ftsZ (Cell division protein FtsZ), Methanococcus maripaludis

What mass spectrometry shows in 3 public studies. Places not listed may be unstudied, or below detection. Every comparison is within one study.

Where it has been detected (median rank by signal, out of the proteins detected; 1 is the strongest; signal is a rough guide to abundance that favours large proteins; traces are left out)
cultured cells | #54 of 730 (3 studies, 48 to 96)
cultured cells (Methanococcus maripaludis with Desulfovibrio vulgaris) | #410 of 3000 (1 study)

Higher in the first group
HR2 coculture sample 300 vs ancestral coculture [syntrophic coculture of Methanococcus maripaludis and Desulfovibrio vulgaris]: 1.8-fold (n=5)